Glycine max EF-hand domain-containing protein (GLYMA_11G030100) [I1LGL7]

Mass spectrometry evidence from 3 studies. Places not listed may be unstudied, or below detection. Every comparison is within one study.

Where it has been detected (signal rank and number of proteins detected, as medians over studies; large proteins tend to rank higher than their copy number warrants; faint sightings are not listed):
radicle: no. 270 of 3100 (1 study)
root: no. 1700 of 5500 (1 study)
leaf: no. 4400 of 7200 (1 study)